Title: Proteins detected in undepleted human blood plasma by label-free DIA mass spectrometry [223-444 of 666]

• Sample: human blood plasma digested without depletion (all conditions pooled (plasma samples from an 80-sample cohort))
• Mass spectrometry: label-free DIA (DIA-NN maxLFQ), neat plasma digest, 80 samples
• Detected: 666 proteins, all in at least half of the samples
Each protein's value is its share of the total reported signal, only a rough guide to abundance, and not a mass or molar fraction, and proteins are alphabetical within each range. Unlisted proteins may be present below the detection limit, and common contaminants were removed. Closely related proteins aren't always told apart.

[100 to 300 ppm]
• BTD
• CA1
• CFHR3
• CFHR5
• CRTAC1
• CST3
• EFEMP1
• FCGR3A
• GZMM
• IGHV3-73
• IGKV1-16
• IGKV1-27
• IGKV1-8
• IGKV1D-13/IGKV1-13
• IGLL1
• IGLV1-36
• IGLV5-45
• IGLV9-49
• LYVE1
• MASP2
• MST1
• PIGR
• PTGDS
• QSOX1
• SERPINA10
• VASN
• VWF

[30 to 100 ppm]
• ABCB9
• ACTA2
• ACTBL2
• ADAMTS13
• APMAP
• CAMP
• CCT6A
• CDH5
• CDKL3
• CETP
• CFL1
• CHL1
• COL6A3
• COLEC10
• COLEC11
• CRISP3
• CRP
• CSF1R
• CTBS
• CYP27C1
• DBH
• F7
• FCN2
• FLNA
• GAPDH
• GGH
• GP1BA
• HSPA5
• IGFBP6
• IGHV1-18
• IGHV1-3
• IGHV1-69
• IGHV1-8
• IGHV2-5
• IGHV3-38-3
• IGHV3-43
• IGHV3-64
• IGKV1-5
• IGKV1D-8
• IGLV3-1
• IGLV3-16
• IGLV3-27
• IGLV5-37
• IGLV5-39
• IGLV7-43
• IL1RAP
• INHBC
• LAMP2
• LCP1
• LDHB
• LMAN2
• MAN1A1
• MBL2
• MCAM
• MMRN2
• MYH9
• NDST3/NDST4
• OAF
• OLFM1
• P0DOX6 – Immunoglobulin mu heavy chain
• PCOLCE
• PCSK9
• PCYOX1
• PEPD
• PF4
• PFN1
• PI16
• PLTP
• PLXDC2
• PRDX2
• PROCR
• PSMD2
• PTPRZ1
• PVR
• RAP1B
• SERPINA11
• SOD3
• SPP2
• TBC1D30
• TFRC
• TGFBI
• TLN1
• TNXB
• VCAM1

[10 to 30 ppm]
• ABCB7
• ABI3BP
• ACTN1
• ADA2
• ALDOA
• AMY1B/AMY1C/AMY1A
• ANG
• ANGPTL3
• ANPEP
• AOC3
• APOA5
• B3GNT2
• BIN2
• BLVRB
• BPIFB1
• C3orf85
• CAT
• CD163
• CD34
• CD59
• CD99
• CDH1
• CDH13
• CNTN1
• COL18A1
• CSRP1
• CTSD
• DAG1
• DPP4
• DSC2
• DSG2
• ENO1
• ENPP2
• FBLN5
• FCGR2A
• FERMT3
• FGL1
• GLIPR2
• GNPTG
• GP5
• H2AZ1/H2AZ2
• HEG1
• HLA-A
• HLA-B
• HSP90B1
• HSPA8
• HSPG2
• ICAM1
• ICAM2
• ICOSLG
• IGFBP2
• IGFBP4
• IGFBP5
• IGFBP7
• IGHV1-24
• IGHV1-45
• IGKV1D-16
• IGKV2D-30
• IGLV1-40
• IGLV4-60
• IL6ST
• ISLR
• ITGB1
• ITLN1
• KRT7
• LAMP1
• LDHA
• LILRA3
• LPL
• LRP1
• MENT
• MGP
• MINPP1
• MMP2
• MMRN1
• MPO
• MSN
• NCAM1
• NID1
• NRP1
• OGN
• PKM
• PLA2G7
• PLEK
• PLS1
• POSTN
• PPIA
• PRAP1
• PRDX6
• PRG2
• PTPRG
• PTPRJ
• RAC1
• RARRES2
• SFTPB
• SH3BGRL3
• SPARC
• SPARCL1
• SPINK5
• TAGLN2
• TFIP11
• THBS4
• TIMP1
• TIMP2
• TNC
• TPM4
• TUBA4A
• VCL
• VNN1
• YWHAZ
• ZYX